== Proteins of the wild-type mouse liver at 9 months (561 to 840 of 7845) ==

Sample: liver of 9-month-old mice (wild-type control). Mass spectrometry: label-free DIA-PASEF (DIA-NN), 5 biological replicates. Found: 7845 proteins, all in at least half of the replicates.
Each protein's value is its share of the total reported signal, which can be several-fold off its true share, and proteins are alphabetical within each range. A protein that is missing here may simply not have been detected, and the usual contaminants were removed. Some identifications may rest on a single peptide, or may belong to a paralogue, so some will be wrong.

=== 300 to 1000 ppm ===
Acacb [E9Q4Z2]; Acot2 [Q9QYR9]; Actc1 [P68033]; Akr7a2 [Q8CG76]; Apeh [Q8R146]; Apoa4 [P06728]; Atic [Q9CWJ9]; Cand1 [Q6ZQ38]; Cct2 [P80314]; Cct5 [P80316]; Cct6a [P80317]; Cct7 [P80313]; Copb1 [Q9JIF7]; Copb2 [O55029].
Cox5b [P19536]; Cox7a2 [P48771]; Cyp8b1 [O88962]; Dlat [Q8BMF4]; Dnpep [Q9Z2W0]; Eef1d [P57776]; Eif3b [Q8JZQ9]; Ethe1 [Q9DCM0]; Fdps [Q920E5]; Fkbp4 [P30416]; Gck [P52792]; Gcn1 [E9PVA8]; Gpt2 [Q8BGT5]; Gsta2 [P10648].
Hibch [Q8QZS1]; Hmgb1 [P63158]; Hmgcl [P38060]; Hnrnpm [Q9D0E1]; Hsd17b12 [O70503]; Hspa4 [Q61316]; Iah1 [Q9DB29]; Iars1 [Q8BU30]; Ido2 [Q8R0V5]; Lasp1 [Q61792]; Ldhd [Q7TNG8]; Lgals9 [O08573]; Mmut [P16332]; Mvp [Q9EQK5].
Myl3 [P09542]; Naca [P70670]; Nampt [Q99KQ4]; Naprt [Q8CC86]; Nherf1 [P70441]; Pcyt2 [Q922E4]; Pdia5 [Q921X9]; Pm20d1 [Q8C165]; Psmc2 [P46471]; Psmc4 [P54775]; Psmd1 [Q3TXS7]; Psmd11 [Q8BG32]; Psmd3 [P14685]; Rdx [P26043].
Rpl23a [P62751]; Rpl27 [P61358]; Rps14 [P62264]; Samm50 [Q8BGH2]; Sds [Q8VBT2]; Sec23a [Q01405]; Serpina1a [P07758]; Slc2a2 [P14246]; Tmt1a [Q8C6B0]; Tpp2 [Q64514]; Ttc38 [A3KMP2]; Txndc5 [Q91W90]; Uqcrb [Q9D855]; Wdr1 [O88342].

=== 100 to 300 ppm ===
Abcc2 [Q8VI47]; Acad10 [Q8K370]; Acad9 [Q8JZN5]; Acbd5 [Q5XG73]; Acot12 [Q9DBK0]; Acsl6 [Q91WC3]; Acsm5 [Q8BGA8]; Actn2 [Q9JI91]; Acy3 [Q91XE4]; Ahnak [E9Q616]; Ak4 [Q9WUR9]; Akr1e2 [Q9DCT1]; Aldh5a1 [Q8BWF0]; Anxa2 [P07356]; Anxa7 [Q07076]; Aox1 [O54754]; Ap2b1 [Q9DBG3]; Ap2m1 [P84091]; Arcn1 [Q5XJY5].
Arf2 [Q8BSL7]; Arpc2 [Q9CVB6]; Atad3a [Q925I1]; Atl3 [Q91YH5]; Atp1b1 [P14094]; Atp5me [Q06185]; Atp5pf [P97450]; Bag3 [Q9JLV1]; Bbox1 [Q924Y0]; Bckdhb [Q6P3A8]; Bsg [P18572]; Cald1 [E9QA16]; Capzb [P47757]; Cdh2 [P15116]; Cfl1 [P18760]; Ckm [P07310]; Ckmt2 [Q6P8J7]; Clta [O08585]; Cnpy2 [Q9QXT0].
Col1a2 [Q01149]; Copg1 [Q9QZE5]; Coq8a [Q60936]; Cox6a1 [P43024]; Cp [Q61147]; Cpox [P36552]; Crot [Q9DC50]; Cse1l [Q9ERK4]; Ctnna1 [P26231]; Ctnnd1 [P30999]; Ctsd [P18242]; Cyp2j5 [O54749]; Cyp4v2 [Q9DBW0]; Dad1 [P61804]; Dcxr [Q91X52]; Ddx1 [Q91VR5]; Ddx39b [Q9Z1N5]; Ddx3x [Q62167]; Dglucy [Q8BH86].
Dhx9 [O70133]; Dmd [P11531]; Dpp4 [P28843]; Dsp [E9Q557]; Dstn [Q9R0P5]; Echdc1 [Q9D9V3]; Eci2 [Q9WUR2]; Ehd1 [Q9WVK4]; Eif2s3x [Q9Z0N1]; Eif3c [Q8R1B4]; Eif3e [P60229]; Eif3l [Q8QZY1]; Eif5 [P59325]; Enpep [P16406]; Erp44 [Q9D1Q6]; Fabp5 [Q05816]; Farsb [Q9WUA2]; Fggy [A2AJL3]; G3bp1 [P97855].
Gamt [O35969]; Gc [P21614]; Glod4 [Q9CPV4]; Gne [Q91WG8]; Gpam [Q61586]; Gstt2 [Q61133]; H1-2 [P15864]; H2-Q10 [P01898]; Hdgf [P51859]; Hint2 [Q9D0S9]; Hnrnpab [Q99020]; Hnrnpd [Q60668]; Hnrnph1 [O35737]; Hnrnpl [Q8R081]; Hsd17b2 [P51658]; Hsd3b3 [P26150]; Hsdl2 [Q2TPA8]; Iars2 [Q8BIJ6]; Ide [Q9JHR7].
Idh3a [Q9D6R2]; Iigp1 [Q9QZ85]; Iyd [Q9DCX8]; Kars1 [Q99MN1]; Khsrp [Q3U0V1]; Kif13b [A0A286YCV9]; Kpnb1 [P70168]; Lamp2 [P17047]; Letm1 [Q9Z2I0]; Lipa [Q9Z0M5]; Lman1 [Q9D0F3]; Lman2 [Q9DBH5]; Lonp2 [Q9DBN5]; Lta4h [P24527]; Man2a1 [P27046]; Mars1 [Q68FL6]; Mia2 [Q91ZV0]; Mia3 [Q8BI84]; Mogs [Q80UM7].
Mup2 [P11589]; Mup3 [P04939]; Myl2 [P51667]; Myo1c [Q9WTI7]; Nars1 [Q8BP47]; Ndufa2 [Q9CQ75]; Ndufb1 [P0DN34]; Ndufb10 [Q9DCS9]; Ndufc2 [Q9CQ54]; Ndufs4 [Q9CXZ1]; Ndufs5 [Q99LY9]; Nit1 [Q8VDK1]; Nomo1 [Q6GQT9]; Nucb1 [Q02819]; Opa1 [P58281]; Pcbp1 [P60335]; Pdcd6ip [Q9WU78]; Pdcl3 [Q8BVF2]; Pecr [Q99MZ7].
Pgls [Q9CQ60]; Pkm [P52480]; Plg [P20918]; Pmm2 [Q9Z2M7]; Ppa2 [Q91VM9]; Ppp1ca [P62137]; Ppp2r1a [Q76MZ3]; Prpf8 [Q99PV0]; Psma1 [Q9R1P4]; Psma7 [Q9Z2U0]; Psmb1 [O09061]; Psmc3 [O88685]; Psmc5 [P62196]; Psmd13 [Q9WVJ2]; Psme2 [P97372]; Ptbp1 [P17225]; Pter [Q60866]; Ptges3 [Q9R0Q7]; Ptgr2 [Q8VDQ1].
Ptgr3 [Q8BGC4]; Qars1 [Q8BML9]; Rab10 [P61027]; Rab11b [P46638]; Rab14 [Q91V41]; Rab7a [P51150]; Rars1 [Q9D0I9]; Rpl10 [Q6ZWV3]; Rpl12 [P35979]; Rpl18 [P35980]; Rpl19 [P84099]; Rpl21 [O09167]; Rpl23 [P62830]; Rpl24 [Q8BP67]; Rpl31 [P62900]; Rpl35a [O55142]; Rpl38 [Q9JJI8]; Rpl8 [P62918]; Rpl9 [P51410].
Rps21 [Q9CQR2]; Rps28 [P62858]; Rps5 [P97461]; Rps7 [P62082]; Rtcb [Q99LF4]; Scd1 [P13516]; Sec24a [Q3U2P1]; Sec61a1 [P61620]; Serbp1 [Q9CY58]; Sfxn1 [Q99JR1]; Shpk [Q9D5J6]; Slc25a22 [Q9D6M3]; Snrnp200 [Q6P4T2]; Spta1 [P08032]; Sptb [P15508]; Sqor [Q9R112]; Srsf1 [Q6PDM2]; Srsf3 [P84104]; Ssr1 [Q9CY50].
Ssr4 [Q62186]; Sult1d1 [Q3UZZ6]; Syncrip [Q7TMK9]; Thnsl2 [Q80W22]; Tmem205 [Q91XE8]; Tnnt2 [P50752]; Tuba1a [P68369]; Ube2l3 [P68037]; Ubr4 [A2AN08]; Uggt1 [Q6P5E4]; Ugt1a5 [B2RT14]; Upf1 [Q9EPU0]; Uqcrq [Q9CQ69]; Uso1 [Q9Z1Z0]; Usp5 [P56399]; Usp9x [P70398]; Glutamine synthetase (V9GZG5); Vdac2 [Q60930]; Vps35 [Q9EQH3].
Xylb [Q3TNA1].